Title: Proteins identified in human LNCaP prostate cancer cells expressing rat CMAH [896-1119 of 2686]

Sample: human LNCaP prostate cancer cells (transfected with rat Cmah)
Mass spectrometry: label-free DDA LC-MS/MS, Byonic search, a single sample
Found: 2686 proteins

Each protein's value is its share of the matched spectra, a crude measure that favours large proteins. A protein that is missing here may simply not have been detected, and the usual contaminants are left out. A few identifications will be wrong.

Rank	Gene	Protein id	Name	Amount (ppm)
896	CEBPZ	Q03701	CCAAT/enhancer-binding protein zeta	310
897	SRP68	Q9UHB9	Signal recognition particle subunit SRP68	310
898	MRPS2	Q9Y399	Small ribosomal subunit protein uS2m	310
899	PBRM1	Q86U86	Protein polybromo-1	310
900	TBL2	Q9Y4P3	Transducin beta-like protein 2	310
901	NOL11	Q9H8H0	Nucleolar protein 11	310
902	DIDO1	Q9BTC0	Death-inducer obliterator 1	310
903	RAD21	O60216	Double-strand-break repair protein rad21 homolog	310
904	THOC1	Q96FV9	THO complex subunit 1	310
905	WARS1	P23381	Tryptophan--tRNA ligase, cytoplasmic	310
906	CMAS	Q8NFW8	N-acylneuraminate cytidylyltransferase	310
907	CPSF7	Q8N684	Cleavage and polyadenylation specificity factor subunit 7	310
908	SPG7	Q9UQ90	Mitochondrial inner membrane m-AAA protease component paraplegin	310
909	MBLAC2	Q68D91	Acyl-coenzyme A thioesterase MBLAC2	310
910	PSMD13	Q9UNM6	26S proteasome non-ATPase regulatory subunit 13	310
911	GLS	O94925	Glutaminase kidney isoform, mitochondrial	310
912	ACTR3	P61158	Actin-related protein 3	310
913	WDR36	Q8NI36	WD repeat-containing protein 36	310
914	TMEM33	P57088	Transmembrane protein 33	310
915	UQCRB	P14927	Cytochrome b-c1 complex subunit 7	310
916	HNRNPAB	Q99729	Heterogeneous nuclear ribonucleoprotein A/B	310
917	NDUFA5	Q16718	NADH dehydrogenase [ubiquinone] 1 alpha subcomplex subunit 5	310
918	TIMM50	Q3ZCQ8	Mitochondrial import inner membrane translocase subunit TIM50	310
919	PPIF	P30405	Peptidyl-prolyl cis-trans isomerase F, mitochondrial	310
920	MRPL4	Q9BYD3	Large ribosomal subunit protein uL4m	310
921	MRPL46	Q9H2W6	Large ribosomal subunit protein mL46	310
922	STK39	Q9UEW8	STE20/SPS1-related proline-alanine-rich protein kinase	310
923	RUVBL2	Q9Y230	RuvB-like 2	310
924	RBM4	Q9BWF3	RNA-binding protein 4	310
925	GSS	P48637	Glutathione synthetase	310
926	QARS1	P47897	Glutamine--tRNA ligase	310
927	SLC25A24	Q6NUK1	Mitochondrial adenyl nucleotide antiporter SLC25A24	310
928	VIM	P08670	Vimentin	310
929	MRPL39	Q9NYK5	Large ribosomal subunit protein mL39	310
930	FAM3C	Q92520	Protein FAM3C	280
931	PABPN1	Q86U42	Polyadenylate-binding protein 2	280
932	PSMA2	P25787	Proteasome subunit alpha type-2	280
933	TIMM23	O14925	Mitochondrial import inner membrane translocase subunit Tim23	280
934	YBX3	P16989	Y-box-binding protein 3	280
935	MOGS	Q13724	Mannosyl-oligosaccharide glucosidase	280
936	RPS15A	P62244	Small ribosomal subunit protein uS8	280
937	NDUFB5	O43674	NADH dehydrogenase [ubiquinone] 1 beta subcomplex subunit 5, mitochondrial	280
938	RPL27	P61353	Large ribosomal subunit protein eL27	280
939	SNRPD2	P62316	Small nuclear ribonucleoprotein Sm D2	280
940	LYPLA1	O75608	Acyl-protein thioesterase 1	280
941	MRPS34	P82930	Small ribosomal subunit protein mS34	280
942	NDUFA7	O95182	NADH dehydrogenase [ubiquinone] 1 alpha subcomplex subunit 7	280
943	ATP1B1	P05026	Sodium/potassium-transporting ATPase subunit beta-1	280
944	NDUFS8	O00217	NADH dehydrogenase [ubiquinone] iron-sulfur protein 8, mitochondrial	280
945	MRPL47	Q9HD33	Large ribosomal subunit protein uL29m	280
946	MRPL22	Q9NWU5	Large ribosomal subunit protein uL22m	280
947	RPL18	Q07020	Large ribosomal subunit protein eL18	280
948	HNRNPH2	P55795	Heterogeneous nuclear ribonucleoprotein H2	280
949	GSTZ1	O43708	Maleylacetoacetate isomerase	280
950	RPL8	P62917	Large ribosomal subunit protein uL2	280
951	DHRS1	Q96LJ7	Dehydrogenase/reductase SDR family member 1	280
952	SEC13	P55735	Protein SEC13 homolog	280
953	DNAJA1	P31689	DnaJ homolog subfamily A member 1	280
954	XPNPEP3	Q9NQH7	Xaa-Pro aminopeptidase 3	280
955	CBX5	P45973	Chromobox protein homolog 5	280
956	SRM	P19623	Spermidine synthase	280
957	SRP54	P61011	Signal recognition particle subunit SRP54	280
958	SPON2	Q9BUD6	Spondin-2	280
959	ISOC2	Q96AB3	Isochorismatase domain-containing protein 2	280
960	RCN2	Q14257	Reticulocalbin-2	280
961	HNRNPA0	Q13151	Heterogeneous nuclear ribonucleoprotein A0	280
962	DUT	P33316	Deoxyuridine 5'-triphosphate nucleotidohydrolase, mitochondrial	280
963	EEF1B2	P24534	Elongation factor 1-beta	280
964	SRP72	O76094	Signal recognition particle subunit SRP72	280
965	TRA2B	P62995	Transformer-2 protein homolog beta	280
966	EIF2A	Q9BY44	Eukaryotic translation initiation factor 2A	280
967	POLR2B	P30876	DNA-directed RNA polymerase II subunit RPB2	280
968	DDX28	Q9NUL7	Probable ATP-dependent RNA helicase DDX28	280
969	SOD2	P04179	Superoxide dismutase [Mn], mitochondrial	280
970	STAG2	Q8N3U4	Cohesin subunit SA-2	280
971	PTGFRN	Q9P2B2	Prostaglandin F2 receptor negative regulator	280
972	FAM120A	Q9NZB2	Constitutive coactivator of PPAR-gamma-like protein 1	280
973	HARS2	P49590	Histidine--tRNA ligase, mitochondrial	280
974	SMARCC2	Q8TAQ2	SWI/SNF complex subunit SMARCC2	280
975	GNAS	Q5JWF2	Guanine nucleotide-binding protein G(s) subunit alpha isoforms XLas	280
976	ERO1A	Q96HE7	ERO1-like protein alpha	280
977	ADGRG6	Q86SQ4	Adhesion G-protein coupled receptor G6	280
978	XPOT	O43592	Exportin-T	280
979	SMC1A	Q14683	Structural maintenance of chromosomes protein 1A	280
980	CSDE1	O75534	Cold shock domain-containing protein E1	280
981	MYH14	Q7Z406	Myosin-14	280
982	PPP1R10	Q96QC0	Serine/threonine-protein phosphatase 1 regulatory subunit 10	280
983	CAPNS1	P04632	Calpain small subunit 1	280
984	GMPS	P49915	GMP synthase [glutamine-hydrolyzing]	280
985	COMTD1	Q86VU5	Catechol O-methyltransferase domain-containing protein 1	280
986	SCAMP3	O14828	Secretory carrier-associated membrane protein 3	280
987	UAP1	Q16222	UDP-N-acetylhexosamine pyrophosphorylase	280
988	SEC22B	O75396	Vesicle-trafficking protein SEC22b	280
989	DIABLO	Q9NR28	Diablo IAP-binding mitochondrial protein	280
990	MTARC1	Q5VT66	Mitochondrial amidoxime-reducing component 1	280
991	GOLGA5	Q8TBA6	Golgin subfamily A member 5	280
992	SLC27A2	O14975	Long-chain fatty acid transport protein 2	280
993	PDCD4	Q53EL6	Programmed cell death protein 4	280
994	NSDHL	Q15738	Sterol-4-alpha-carboxylate 3-dehydrogenase, decarboxylating	280
995	CAPRIN1	Q14444	Caprin-1	280
996	PIGS	Q96S52	GPI-anchor transamidase component PIGS	280
997	TOR1AIP1	Q5JTV8	Torsin-1A-interacting protein 1	280
998	EPHX2	P34913	Bifunctional epoxide hydrolase 2	280
999	SNRNP40	Q96DI7	U5 small nuclear ribonucleoprotein 40 kDa protein	280
1000	AAAS	Q9NRG9	Aladin	280
1001	PLRG1	O43660	Pleiotropic regulator 1	280
1002	FDFT1	P37268	Squalene synthase	280
1003	SUGP2	Q8IX01	SURP and G-patch domain-containing protein 2	280
1004	CAP1	Q01518	Adenylyl cyclase-associated protein 1	280
1005	ATXN10	Q9UBB4	Ataxin-10	280
1006	GOLGA2	Q08379	Golgin subfamily A member 2	280
1007	PRPS2	P11908	Ribose-phosphate pyrophosphokinase 2	280
1008	P4HA1	P13674	Prolyl 4-hydroxylase subunit alpha-1	280
1009	MARS2	Q96GW9	Methionine--tRNA ligase, mitochondrial	280
1010	CPOX	P36551	Oxygen-dependent coproporphyrinogen-III oxidase, mitochondrial	280
1011	CPD	O75976	Carboxypeptidase D	280
1012	EIF2S1	P05198	Eukaryotic translation initiation factor 2 subunit 1	280
1013	MTA2	O94776	Metastasis-associated protein MTA2	280
1014	UNC45A	Q9H3U1	Protein unc-45 homolog A	280
1015	CCDC51	Q96ER9	Mitochondrial potassium channel	280
1016	CTBS	Q01459	Di-N-acetylchitobiase	280
1017	ECHDC3	Q96DC8	Enoyl-CoA hydratase domain-containing protein 3, mitochondrial	280
1018	DDX23	Q9BUQ8	Probable ATP-dependent RNA helicase DDX23	280
1019	NVL	O15381	Nuclear valosin-containing protein-like	280
1020	MRPL19	P49406	Large ribosomal subunit protein bL19m	280
1021	KPNA2	P52292	Importin subunit alpha-1	280
1022	GGCT	O75223	Gamma-glutamylcyclotransferase	280
1023	DDX24	Q9GZR7	ATP-dependent RNA helicase DDX24	280
1024	LARP1	Q6PKG0	La-related protein 1	280
1025	STAU1	O95793	Double-stranded RNA-binding protein Staufen homolog 1	280
1026	MRPL3	P09001	Large ribosomal subunit protein uL3m	280
1027	RO60	P10155	RNA-binding protein RO60	280
1028	MMAA	Q8IVH4	Methylmalonic aciduria type A protein, mitochondrial	280
1029	AP1B1	Q10567	AP-1 complex subunit beta-1	280
1030	CDK1	P06493	Cyclin-dependent kinase 1	280
1031	OLA1	Q9NTK5	Obg-like ATPase 1	280
1032	CLN5	O75503	Bis(monoacylglycero)phosphate synthase CLN5	280
1033	MRPL17	Q9NRX2	Large ribosomal subunit protein bL17m	280
1034	RPS19	P39019	Small ribosomal subunit protein eS19	280
1035	UTP14A	Q9BVJ6	U3 small nucleolar RNA-associated protein 14 homolog A	280
1036	PGRMC2	O15173	Membrane-associated progesterone receptor component 2	280
1037	TM9SF4	Q92544	Transmembrane 9 superfamily member 4	280
1038	COPE	O14579	Coatomer subunit epsilon	280
1039	MRPS7	Q9Y2R9	Small ribosomal subunit protein uS7m	280
1040	HDAC1	Q13547	Histone deacetylase 1	280
1041	SNU13	P55769	NHP2-like protein 1	260
1042	SNRPB	P14678	Small nuclear ribonucleoprotein-associated proteins B and B'	260
1043	RPLP2	P05387	Large ribosomal subunit protein P2	260
1044	MAGOHB	Q96A72	Protein mago nashi homolog 2	260
1045	SLIRP	Q9GZT3	SRA stem-loop-interacting RNA-binding protein, mitochondrial	260
1046	DDT	P30046	D-dopachrome decarboxylase	260
1047	CAPZB	P47756	F-actin-capping protein subunit beta	260
1048	CMAHP	Q9Y471	Inactive cytidine monophosphate-N-acetylneuraminic acid hydroxylase	260
1049	RPS16	P62249	Small ribosomal subunit protein uS9	260
1050	ATPAF1	Q5TC12	ATP synthase mitochondrial F1 complex assembly factor 1	260
1051	RPL19	P84098	Large ribosomal subunit protein eL19	260
1052	BMS1	Q14692	Ribosome biogenesis protein BMS1 homolog	260
1053	CIRBP	Q14011	Cold-inducible RNA-binding protein	260
1054	ISG15	P05161	Ubiquitin-like protein ISG15	260
1055	NPC2	P61916	NPC intracellular cholesterol transporter 2	260
1056	ELOVL5	Q9NYP7	Very long chain fatty acid elongase 5	260
1057	ATP5ME	P56385	ATP synthase F(0) complex subunit e, mitochondrial	260
1058	NME1	P15531	Nucleoside diphosphate kinase A	260
1059	TPD52	P55327	Tumor protein D52	260
1060	TFAM	Q00059	Transcription factor A, mitochondrial	260
1061	DDRGK1	Q96HY6	DDRGK domain-containing protein 1	260
1062	LAMTOR1	Q6IAA8	Ragulator complex protein LAMTOR1	260
1063	UBQLN1	Q9UMX0	Ubiquilin-1	260
1064	UBE2N	P61088	Ubiquitin-conjugating enzyme E2 N	260
1065	AIMP2	Q13155	Aminoacyl tRNA synthase complex-interacting multifunctional protein 2	260
1066	NAP1L1	P55209	Nucleosome assembly protein 1-like 1	260
1067	U2AF1	Q01081	Splicing factor U2AF 35 kDa subunit	260
1068	CBR1	P16152	Carbonyl reductase [NADPH] 1	260
1069	MRPL23	Q16540	Large ribosomal subunit protein uL23m	260
1070	MRRF	Q96E11	Ribosome-recycling factor, mitochondrial	260
1071	MYL6	P60660	Myosin light polypeptide 6	260
1072	MTHFD2	P13995	Bifunctional methylenetetrahydrofolate dehydrogenase/cyclohydrolase, mitochondrial	260
1073	MANEA	Q5SRI9	Glycoprotein endo-alpha-1,2-mannosidase	260
1074	DLG1	Q12959	Disks large homolog 1	260
1075	PSMA4	P25789	Proteasome subunit alpha type-4	260
1076	CDC37	Q16543	Hsp90 co-chaperone Cdc37	260
1077	RAB18	Q9NP72	Ras-related protein Rab-18	260
1078	USP39	Q53GS9	Ubiquitin carboxyl-terminal hydrolase 39	260
1079	SERBP1	Q8NC51	SERPINE1 mRNA-binding protein 1	260
1080	ST3GAL1	Q11201	CMP-N-acetylneuraminate-beta-galactosamide-alpha-2,3-sialyltransferase 1	260
1081	RPL21	P46778	Large ribosomal subunit protein eL21	260
1082	TXN2	Q99757	Thioredoxin, mitochondrial	260
1083	TUBA1C	Q9BQE3	Tubulin alpha-1C chain	260
1084	ASNS	P08243	Asparagine synthetase [glutamine-hydrolyzing]	260
1085	RPL10A	P62906	Large ribosomal subunit protein uL1	260
1086	GLO1	Q04760	Lactoylglutathione lyase	260
1087	PFKP	Q01813	ATP-dependent 6-phosphofructokinase, platelet type	260
1088	DDX27	Q96GQ7	Probable ATP-dependent RNA helicase DDX27	260
1089	RFC5	P40937	Replication factor C subunit 5	260
1090	ACY1	Q03154	Aminoacylase-1	260
1091	PES1	O00541	Pescadillo homolog	260
1092	PRRC2A	P48634	Protein PRRC2A	260
1093	STRBP	Q96SI9	Spermatid perinuclear RNA-binding protein	260
1094	NDUFC2	O95298	NADH dehydrogenase [ubiquinone] 1 subunit C2	260
1095	MRPL12	P52815	Large ribosomal subunit protein bL12m	260
1096	MAN1B1	Q9UKM7	Endoplasmic reticulum mannosyl-oligosaccharide 1,2-alpha-mannosidase	260
1097	LIMCH1	Q9UPQ0	LIM and calponin homology domains-containing protein 1	260
1098	UQCRFS1	P47985	Cytochrome b-c1 complex subunit Rieske, mitochondrial	260
1099	DECR2	Q9NUI1	Peroxisomal 2,4-dienoyl-CoA reductase [(3E)-enoyl-CoA-producing]	260
1100	BCAS2	O75934	Pre-mRNA-splicing factor SPF27	260
1101	EIF4H	Q15056	Eukaryotic translation initiation factor 4H	260
1102	CTPS1	P17812	CTP synthase 1	260
1103	TNPO1	Q92973	Transportin-1	260
1104	CAPN1	P07384	Calpain-1 catalytic subunit	260
1105	NUP88	Q99567	Nuclear pore complex protein Nup88	260
1106	GET3	O43681	ATPase GET3	260
1107	PSMB2	P49721	Proteasome subunit beta type-2	260
1108	RRP9	O43818	U3 small nucleolar RNA-interacting protein 2	260
1109	UTP15	Q8TED0	U3 small nucleolar RNA-associated protein 15 homolog	260
1110	AUH	Q13825	Methylglutaconyl-CoA hydratase, mitochondrial	260
1111	SRSF6	Q13247	Serine/arginine-rich splicing factor 6	260
1112	DGLUCY	Q7Z3D6	D-glutamate cyclase, mitochondrial	260
1113	GLOD4	Q9HC38	Glyoxalase domain-containing protein 4	260
1114	AP3D1	O14617	AP-3 complex subunit delta-1	260
1115	HNRNPDL	O14979	Heterogeneous nuclear ribonucleoprotein D-like	260
1116	PNP	P00491	Purine nucleoside phosphorylase	260
1117	PEX11B	O96011	Peroxisomal membrane protein 11B	260
1118	SLC12A2	P55011	Solute carrier family 12 member 2	260
1119	ABCE1	P61221	ATP-binding cassette sub-family E member 1	260